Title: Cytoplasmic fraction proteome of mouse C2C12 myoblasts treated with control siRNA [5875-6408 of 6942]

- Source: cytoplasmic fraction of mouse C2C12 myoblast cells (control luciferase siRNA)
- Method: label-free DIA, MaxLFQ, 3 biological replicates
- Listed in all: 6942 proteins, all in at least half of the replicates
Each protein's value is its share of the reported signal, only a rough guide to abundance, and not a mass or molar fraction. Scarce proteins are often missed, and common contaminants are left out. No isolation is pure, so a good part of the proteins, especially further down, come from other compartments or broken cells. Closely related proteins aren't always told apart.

5875. Snrpc [10 ppm]
5876. Pank1 [10 ppm]
5877. Adat2 [10 ppm]
5878. Bnip3 [10 ppm]
5879. Ttc7a [10 ppm]
5880. Uqcrq [10 ppm]
5881. Inpp5a [10 ppm]
5882. Mier3 [9.9 ppm]
5883. Tmem115 [9.9 ppm]
5884. Gdpgp1 [9.9 ppm]
5885. Gtpbp3 [9.9 ppm]
5886. Papolg [9.9 ppm]
5887. Rbm42 [9.9 ppm]
5888. Safb [9.9 ppm]
5889. Lifr [9.9 ppm]
5890. Ulk1 [9.9 ppm]
5891. Haus7 [9.9 ppm, found in 2 of 3]
5892. Ulk3 [9.9 ppm]
5893. Dph7 [9.9 ppm]
5894. Cep78 [9.9 ppm]
5895. Actr8 [9.9 ppm]
5896. E0CYV9 – Uncharacterized protein C4orf54 homolog [9.9 ppm]
5897. Klf4 [9.9 ppm]
5898. Hgf [9.9 ppm]
5899. Pgghg [9.9 ppm]
5900. Sp2 [9.9 ppm]
5901. Mideas [9.9 ppm]
5902. Bmpr2 [9.9 ppm]
5903. Tubgcp6 [9.9 ppm]
5904. Snx13 [9.8 ppm]
5905. Ints12 [9.8 ppm]
5906. Kctd9 [9.8 ppm]
5907. Cutc [9.8 ppm]
5908. Zfand5 [9.8 ppm]
5909. Arpp19 [9.8 ppm]
5910. Fdft1 [9.8 ppm]
5911. Ncoa2 [9.8 ppm]
5912. Gstcd [9.8 ppm]
5913. Med4 [9.8 ppm]
5914. Bltp2 [9.8 ppm]
5915. Habp4 [9.8 ppm]
5916. Zdhhc17 [9.8 ppm]
5917. Trub1 [9.8 ppm]
5918. Tmem62 [9.8 ppm]
5919. Brd8 [9.8 ppm]
5920. Tmco6 [9.8 ppm]
5921. Mospd1 [9.8 ppm]
5922. Pigg [9.8 ppm]
5923. Rel [9.8 ppm]
5924. Dsn1 [9.8 ppm]
5925. Chn1 [9.7 ppm]
5926. Abl1 [9.7 ppm]
5927. Faap100 [9.7 ppm]
5928. Pcdh7 [9.7 ppm]
5929. Flcn [9.7 ppm]
5930. Ints10 [9.7 ppm]
5931. Kiz [9.7 ppm]
5932. Med20 [9.7 ppm]
5933. Kdm4b [9.7 ppm]
5934. Pdlim3 [9.7 ppm]
5935. Ift46 [9.7 ppm, found in 2 of 3]
5936. Arid1b [9.7 ppm, found in 2 of 3]
5937. Cpeb4 [9.7 ppm]
5938. Map2 [9.7 ppm]
5939. Dennd1b [9.7 ppm]
5940. Yeats4 [9.7 ppm]
5941. Lrrc49 [9.7 ppm]
5942. Serpinb9g [9.7 ppm]
5943. Phospho2 [9.7 ppm]
5944. Ibtk [9.7 ppm]
5945. Ap3m2 [9.7 ppm]
5946. Mif4gd [9.7 ppm]
5947. Senp5 [9.7 ppm]
5948. Echdc3 [9.7 ppm]
5949. Imp3 [9.7 ppm]
5950. Sfxn2 [9.6 ppm]
5951. Crtc1 [9.6 ppm]
5952. Ddx50 [9.6 ppm]
5953. Fbxl19 [9.6 ppm]
5954. Evl [9.6 ppm]
5955. Mknk1 [9.6 ppm]
5956. Gch1 [9.6 ppm]
5957. Rbp1 [9.6 ppm]
5958. Txlng [9.6 ppm]
5959. Rad51c [9.6 ppm]
5960. Rasa2 [9.6 ppm]
5961. Dennd1a [9.6 ppm]
5962. Eif2ak3 [9.6 ppm]
5963. Igsf3 [9.6 ppm]
5964. Cetn2 [9.5 ppm]
5965. Ccdc90b [9.5 ppm]
5966. Lcmt2 [9.5 ppm]
5967. Cacnb2 [9.5 ppm, found in 2 of 3]
5968. Fem1aa [9.5 ppm]
5969. Baz1a [9.5 ppm]
5970. Ttc12 [9.5 ppm]
5971. Pknox1 [9.5 ppm, found in 2 of 3]
5972. Ftsj3 [9.5 ppm]
5973. Meis2 [9.5 ppm]
5974. Apc [9.5 ppm]
5975. Bace1 [9.5 ppm]
5976. Mettl18 [9.5 ppm]
5977. Nudt19 [9.5 ppm]
5978. Bend3 [9.5 ppm]
5979. Cdk10 [9.5 ppm]
5980. Ints1 [9.5 ppm]
5981. Mtnap1 [9.5 ppm]
5982. Gtf2h4 [9.4 ppm]
5983. Phykpl [9.4 ppm]
5984. Dnttip1 [9.4 ppm]
5985. Cep89 [9.4 ppm]
5986. Adcy9 [9.4 ppm]
5987. Ston2 [9.4 ppm]
5988. Tbc1d4 [9.4 ppm]
5989. Znf706 [9.4 ppm]
5990. Nrbp2 [9.4 ppm]
5991. Fam193a [9.4 ppm]
5992. Usp6nl [9.4 ppm]
5993. Trim65 [9.4 ppm]
5994. Thoc6 [9.4 ppm]
5995. Siva1 [9.4 ppm]
5996. Atp11a [9.4 ppm]
5997. Polr1f [9.4 ppm]
5998. Ncor1 [9.4 ppm]
5999. Pafah2 [9.3 ppm]
6000. Polr3b [9.3 ppm]
6001. Olfm1 [9.3 ppm]
6002. Pitx2 [9.3 ppm]
6003. Zmym3 [9.3 ppm]
6004. Cth [9.3 ppm]
6005. Rprd2 [9.3 ppm]
6006. Wdr24 [9.3 ppm]
6007. Pigx [9.3 ppm]
6008. Asah2 [9.3 ppm]
6009. Nol9 [9.3 ppm]
6010. Wdr73 [9.3 ppm]
6011. Tp53bp2 [9.3 ppm]
6012. Mthfr [9.3 ppm]
6013. Nphp1 [9.3 ppm]
6014. Ankib1 [9.3 ppm]
6015. Rnd3 [9.2 ppm]
6016. Nop14 [9.2 ppm]
6017. Senp6 [9.2 ppm]
6018. Myo9a [9.2 ppm]
6019. Ptdss2 [9.2 ppm]
6020. Rnf128 [9.2 ppm]
6021. Npnt [9.2 ppm]
6022. Ppp1r13b [9.2 ppm]
6023. Ifngr1 [9.2 ppm, found in 2 of 3]
6024. Amot [9.2 ppm]
6025. Ralgps2 [9.2 ppm]
6026. Fignl1 [9.2 ppm]
6027. Dpcd [9.2 ppm]
6028. Tmcc1 [9.2 ppm]
6029. Cep43 [9.2 ppm]
6030. Tiam2 [9.1 ppm]
6031. Abca7 [9.1 ppm]
6032. Rbmxl1 [9.1 ppm]
6033. Tsen2 [9.1 ppm]
6034. Lrig2 [9.1 ppm]
6035. Znf385a [9.1 ppm]
6036. Dpy19l4 [9.1 ppm]
6037. Tent2 [9.1 ppm]
6038. Ccdc51 [9.1 ppm]
6039. Pnisr [9.1 ppm, found in 2 of 3]
6040. Cdkn1b [9.1 ppm]
6041. Sowahc [9.1 ppm]
6042. Alg1 [9.1 ppm]
6043. Wdr46 [9.1 ppm]
6044. Sgf29 [9.1 ppm]
6045. Lrrc42 [9 ppm]
6046. Pgk2 [9 ppm]
6047. Nav3 [9 ppm]
6048. Atrx [9 ppm]
6049. Tfeb [9 ppm]
6050. Traf5 [9 ppm]
6051. Nbr1 [9 ppm]
6052. Myorg [9 ppm]
6053. Amn1 [9 ppm]
6054. Ttc39c [9 ppm]
6055. Podxl [9 ppm]
6056. Spc24 [9 ppm]
6057. Fig4 [9 ppm]
6058. Usp45 [9 ppm]
6059. Fem1b [9 ppm]
6060. Znf516 [9 ppm]
6061. Ank1 [9 ppm]
6062. Pdcd11 [9 ppm]
6063. Rbbp6 [9 ppm]
6064. Cpm [9 ppm]
6065. Fzd2 [9 ppm]
6066. Slc39a1 [9 ppm, found in 2 of 3]
6067. Bloc1s1 [9 ppm]
6068. Pogz [8.9 ppm, found in 2 of 3]
6069. Rangrf [8.9 ppm]
6070. Dido1 [8.9 ppm]
6071. Dcbld2 [8.9 ppm]
6072. Wipf1 [8.9 ppm]
6073. Fam98c [8.9 ppm]
6074. Gxylt2 [8.9 ppm]
6075. Ppp1r11 [8.9 ppm]
6076. Kif3c [8.9 ppm]
6077. Tp53bp1 [8.9 ppm]
6078. Tex10 [8.9 ppm]
6079. Htra1 [8.9 ppm]
6080. Trmt13 [8.8 ppm]
6081. Pias1 [8.8 ppm]
6082. Ncbp3 [8.8 ppm]
6083. Dcaf11 [8.8 ppm]
6084. Mcam [8.8 ppm]
6085. Trpm7 [8.8 ppm]
6086. Tube1 [8.8 ppm]
6087. Pdss2 [8.8 ppm]
6088. Nsd2 [8.8 ppm]
6089. Psrc1 [8.8 ppm]
6090. Cnst [8.8 ppm]
6091. Atp11c [8.7 ppm]
6092. Wdr90 [8.7 ppm]
6093. Mgme1 [8.7 ppm]
6094. Slc30a6 [8.7 ppm]
6095. Slc39a7 [8.7 ppm, found in 2 of 3]
6096. Selenoi [8.7 ppm]
6097. Cbx6 [8.7 ppm]
6098. Micos13 [8.7 ppm]
6099. Efcab7 [8.7 ppm]
6100. Lamb3 [8.7 ppm]
6101. Ago3 [8.7 ppm]
6102. Smpdl3a [8.7 ppm]
6103. Ank2 [8.7 ppm]
6104. Ift80 [8.7 ppm]
6105. Senp7 [8.7 ppm]
6106. Zcrb1 [8.6 ppm]
6107. Mnd1 [8.6 ppm]
6108. Lgals3bp [8.6 ppm]
6109. Kalrn [8.6 ppm]
6110. Pla2g6 [8.6 ppm]
6111. Zc3h11a [8.6 ppm]
6112. Evi5l [8.6 ppm]
6113. Ccdc97 [8.6 ppm]
6114. Mpnd [8.6 ppm]
6115. B4galt7 [8.6 ppm]
6116. Serac1 [8.6 ppm]
6117. Prmt6 [8.6 ppm]
6118. Usp13 [8.6 ppm]
6119. Braf [8.6 ppm]
6120. Epm2aip1 [8.5 ppm]
6121. Saraf [8.5 ppm]
6122. Gle1 [8.5 ppm]
6123. Dop1a [8.5 ppm]
6124. Cdc42bpg [8.5 ppm]
6125. Smc6 [8.5 ppm]
6126. Btg1 [8.5 ppm]
6127. Timm21 [8.5 ppm]
6128. Meaf6 [8.5 ppm]
6129. Lsm11 [8.5 ppm]
6130. Golt1b [8.5 ppm]
6131. Trim24 [8.5 ppm]
6132. Clec16a [8.5 ppm]
6133. Cp [8.5 ppm]
6134. Foxj3 [8.5 ppm]
6135. Arrdc1 [8.5 ppm]
6136. E2f3 [8.5 ppm]
6137. Rbm15 [8.5 ppm]
6138. Gps2 [8.5 ppm]
6139. Cic [8.4 ppm]
6140. Sema7a [8.4 ppm]
6141. Pdf [8.4 ppm]
6142. Tbc1d22b [8.4 ppm]
6143. Ankrd10 [8.4 ppm]
6144. Lin37 [8.4 ppm]
6145. Atg16l2 [8.4 ppm]
6146. Clmp [8.4 ppm]
6147. Tyk2 [8.4 ppm]
6148. Apobec2 [8.4 ppm]
6149. Chst14 [8.4 ppm]
6150. Usp30 [8.4 ppm]
6151. Lin54 [8.4 ppm]
6152. Cntln [8.4 ppm]
6153. Rcbtb2 [8.4 ppm]
6154. Polr3d [8.4 ppm]
6155. Slc25a32 [8.4 ppm]
6156. Cdc42ep3 [8.4 ppm]
6157. Usb1 [8.4 ppm]
6158. Ints6 [8.4 ppm]
6159. Mef2a [8.4 ppm]
6160. Mcee [8.3 ppm]
6161. Haghl [8.3 ppm]
6162. Ralgapa2 [8.3 ppm]
6163. Robo1 [8.3 ppm]
6164. Sav1 [8.3 ppm]
6165. Iqce [8.3 ppm]
6166. Agap1 [8.3 ppm]
6167. Cbx2 [8.3 ppm]
6168. Slc25a13 [8.3 ppm]
6169. Rrp7a [8.3 ppm]
6170. Mus81 [8.3 ppm]
6171. Tmem38b [8.3 ppm]
6172. Plcl1 [8.3 ppm]
6173. Mogat2 [8.3 ppm]
6174. Smc5 [8.3 ppm]
6175. Mitd1 [8.3 ppm]
6176. Jsrp1 [8.3 ppm]
6177. Cbx8 [8.3 ppm]
6178. Csnk1g1 [8.2 ppm]
6179. Sh3rf1 [8.2 ppm]
6180. Cluap1 [8.2 ppm]
6181. Cdkn2c [8.2 ppm]
6182. Rsrc1 [8.2 ppm]
6183. Smyd4 [8.2 ppm]
6184. Q9CWU4 – UPF0690 protein C1orf52 homolog [8.2 ppm]
6185. Fancd2 [8.2 ppm]
6186. Dmd [8.2 ppm]
6187. Hdac5 [8.2 ppm]
6188. Fzd1 [8.2 ppm]
6189. Eml3 [8.2 ppm]
6190. Sc5d [8.2 ppm, found in 2 of 3]
6191. Elf2 [8.2 ppm]
6192. Pwwp3b [8.2 ppm]
6193. Churc1 [8.1 ppm]
6194. Tpx2 [8.1 ppm]
6195. Chtop [8.1 ppm]
6196. Tnrc6c [8.1 ppm]
6197. Zbtb33 [8.1 ppm]
6198. Nsmce3 [8.1 ppm]
6199. Hecw2 [8.1 ppm]
6200. Gid8 [8.1 ppm]
6201. Tpgs1 [8.1 ppm]
6202. Slc26a2 [8.1 ppm]
6203. Pcdh19 [8.1 ppm]
6204. Pcbd2 [8.1 ppm]
6205. Tmem242 [8.1 ppm]
6206. Bsdc1 [8.1 ppm]
6207. Dusp22 [8.1 ppm]
6208. Trafd1 [8.1 ppm]
6209. Plek [8.1 ppm]
6210. Engase [8.1 ppm]
6211. Foxp4 [8.1 ppm]
6212. Cyth1 [8.1 ppm]
6213. Wrn [8 ppm]
6214. Tbp [8 ppm]
6215. Ehmt2 [8 ppm]
6216. Dnaaf9 [8 ppm]
6217. Alms1 [8 ppm]
6218. Fbxo42 [8 ppm]
6219. Wdr20 [8 ppm]
6220. Macrod1 [8 ppm]
6221. Slc39a14 [8 ppm, found in 2 of 3]
6222. Zmym2 [8 ppm]
6223. Cenpf [7.9 ppm]
6224. Mphosph6 [7.9 ppm]
6225. Rpp14 [7.9 ppm]
6226. Samd1 [7.9 ppm]
6227. Knop1 [7.9 ppm]
6228. Ube2a [7.9 ppm]
6229. Prkag2 [7.9 ppm]
6230. Kansl2 [7.9 ppm]
6231. Mmtag2 [7.9 ppm, found in 2 of 3]
6232. Atf6 [7.9 ppm]
6233. Glt8d2 [7.9 ppm, found in 2 of 3]
6234. Alg6 [7.9 ppm]
6235. Gprin3 [7.9 ppm]
6236. Zfp971 [7.9 ppm]
6237. Rrn3 [7.9 ppm]
6238. Nol11 [7.9 ppm]
6239. Tmem132a [7.9 ppm]
6240. Rfx2 [7.9 ppm]
6241. Ddx51 [7.8 ppm]
6242. Vhl [7.8 ppm]
6243. Polr3e [7.8 ppm]
6244. Sclt1 [7.8 ppm]
6245. Adamtsl3 [7.8 ppm]
6246. Mex3c [7.8 ppm]
6247. Ttc9 [7.8 ppm]
6248. Znf668 [7.8 ppm]
6249. Pnn [7.8 ppm, found in 2 of 3]
6250. Stard3 [7.8 ppm]
6251. Pnpla7 [7.8 ppm]
6252. Dzip3 [7.8 ppm]
6253. Dnajc14 [7.8 ppm, found in 2 of 3]
6254. Golm1 [7.8 ppm]
6255. Fzd7 [7.8 ppm, found in 2 of 3]
6256. Whr1 [7.8 ppm]
6257. Chchd1 [7.8 ppm]
6258. Rmnd5b [7.8 ppm]
6259. Brix1 [7.7 ppm]
6260. Mid2 [7.7 ppm]
6261. Nfatc3 [7.7 ppm]
6262. Maz [7.7 ppm]
6263. Def6 [7.7 ppm]
6264. Tmem183 [7.7 ppm]
6265. Tbc1d32 [7.7 ppm]
6266. Stoml1 [7.7 ppm]
6267. Sin3b [7.7 ppm]
6268. Radil [7.7 ppm]
6269. Cptp [7.7 ppm]
6270. Med14 [7.7 ppm]
6271. Rbm45 [7.7 ppm]
6272. Bacc1 [7.7 ppm, found in 2 of 3]
6273. Pomgnt2 [7.7 ppm]
6274. Sos2 [7.7 ppm]
6275. Mmp2 [7.7 ppm]
6276. Zmym1 [7.7 ppm]
6277. Zfand3 [7.7 ppm]
6278. Pop5 [7.7 ppm]
6279. Phrf1 [7.7 ppm]
6280. Cep250 [7.7 ppm]
6281. Haspin [7.7 ppm]
6282. Prpf40b [7.7 ppm]
6283. Dennd2a [7.7 ppm]
6284. Slc25a40 [7.7 ppm]
6285. Mon1b [7.7 ppm]
6286. Vav2 [7.7 ppm]
6287. Nudt1 [7.7 ppm, found in 2 of 3]
6288. 9930111J21Rik1 [7.7 ppm]
6289. Ccser2 [7.6 ppm]
6290. Nop53 [7.6 ppm]
6291. Mbd3 [7.6 ppm]
6292. Naaa [7.6 ppm]
6293. Cxxc5 [7.6 ppm]
6294. Msantd2 [7.6 ppm]
6295. Cd1d1 [7.6 ppm]
6296. Actr5 [7.6 ppm]
6297. Rsbn1l [7.6 ppm]
6298. Nars2 [7.6 ppm]
6299. Jmjd7 [7.6 ppm]
6300. Dus4l [7.6 ppm, found in 2 of 3]
6301. Bok [7.6 ppm]
6302. Dlx3 [7.6 ppm]
6303. Nek3 [7.6 ppm]
6304. Acad10 [7.6 ppm]
6305. Abca5 [7.5 ppm]
6306. Plekha1 [7.5 ppm, found in 2 of 3]
6307. Tubgcp5 [7.5 ppm]
6308. Zhx3 [7.5 ppm]
6309. Zscan26 [7.5 ppm]
6310. Adck2 [7.5 ppm]
6311. Akap8l [7.5 ppm]
6312. Ghdc [7.5 ppm]
6313. Pot1b [7.5 ppm]
6314. Tshz3 [7.5 ppm]
6315. Mid1ip1 [7.5 ppm]
6316. Wdr3 [7.5 ppm]
6317. Shf [7.5 ppm]
6318. Togaram1 [7.5 ppm]
6319. Epha4 [7.5 ppm]
6320. Vps13b [7.4 ppm]
6321. Nr2f6 [7.4 ppm]
6322. Tulp4 [7.4 ppm]
6323. Fuca2 [7.4 ppm]
6324. Arl14ep [7.4 ppm]
6325. Lrp5 [7.4 ppm]
6326. Zfyve9 [7.4 ppm]
6327. Ip6k1 [7.4 ppm]
6328. Top3a [7.4 ppm]
6329. Ero1b [7.4 ppm]
6330. Thbs2 [7.4 ppm]
6331. Sf3b4 [7.4 ppm]
6332. Mast2 [7.4 ppm]
6333. Btbd9 [7.4 ppm]
6334. Fra10ac1 [7.3 ppm]
6335. Firrm [7.3 ppm]
6336. Sumf1 [7.3 ppm]
6337. Znf260 [7.3 ppm]
6338. Acsf3 [7.3 ppm]
6339. mt-Nd2 [7.3 ppm]
6340. Polr1e [7.3 ppm, found in 2 of 3]
6341. Cnksr3 [7.3 ppm]
6342. Iftap [7.3 ppm]
6343. Tpgs2 [7.3 ppm]
6344. Rif1 [7.3 ppm]
6345. Atf7 [7.3 ppm]
6346. Rrp1b [7.3 ppm]
6347. Socs2 [7.3 ppm]
6348. Ngdn [7.3 ppm]
6349. Slc41a3 [7.3 ppm]
6350. Cir1 [7.3 ppm]
6351. Nsmce4a [7.3 ppm]
6352. Arl6ip6 [7.2 ppm]
6353. Slc30a5 [7.2 ppm]
6354. Taf1 [7.2 ppm]
6355. Nsl1 [7.2 ppm]
6356. Sardh [7.2 ppm]
6357. Adat1 [7.2 ppm]
6358. Rcc1l [7.2 ppm]
6359. Alpk2 [7.2 ppm, found in 2 of 3]
6360. Uvssa [7.2 ppm]
6361. Fkrp [7.2 ppm, found in 2 of 3]
6362. Vps54 [7.2 ppm]
6363. Bcam [7.2 ppm]
6364. Maff [7.2 ppm]
6365. H2-T23 [7.2 ppm]
6366. Q5EBG8 – Uncharacterized protein C1orf50 homolog [7.2 ppm]
6367. Fbxo21 [7.2 ppm]
6368. Dipk1a [7.2 ppm]
6369. Trmt2b [7.1 ppm]
6370. Uqcrh [7.1 ppm, found in 2 of 3]
6371. Gap43 [7.1 ppm]
6372. Gcnt2 [7.1 ppm]
6373. Chml [7.1 ppm]
6374. Rfx5 [7.1 ppm]
6375. Etnk1 [7.1 ppm]
6376. Zscan21 [7.1 ppm]
6377. Mtfr2 [7.1 ppm]
6378. Mindy2 [7.1 ppm]
6379. Ep400 [7.1 ppm]
6380. Utp14a [7.1 ppm]
6381. Hebp2 [7.1 ppm]
6382. Atxn1l [7.1 ppm]
6383. Slc27a3 [7 ppm, found in 2 of 3]
6384. Rnaseh1 [7 ppm]
6385. Clcn6 [7 ppm]
6386. Ptprm [7 ppm]
6387. Cox6b1 [7 ppm]
6388. Ebf3 [7 ppm]
6389. Thoc2 [7 ppm]
6390. Pja1 [7 ppm]
6391. Mdc1 [7 ppm]
6392. Heca [7 ppm]
6393. Ercc3 [7 ppm]
6394. Mcm3ap [7 ppm]
6395. Baz2b [7 ppm, found in 2 of 3]
6396. Plekhg2 [7 ppm]
6397. Daxx [7 ppm]
6398. Gabpb2 [6.9 ppm]
6399. Fam135a [6.9 ppm]
6400. Mgat5 [6.9 ppm]
6401. Ell [6.9 ppm]
6402. Pot1 [6.9 ppm]
6403. Resf1 [6.9 ppm]
6404. Prr11 [6.9 ppm]
6405. Mblac2 [6.9 ppm]
6406. Zdhhc5 [6.9 ppm]
6407. Parp10 [6.9 ppm]
6408. Nepro [6.9 ppm]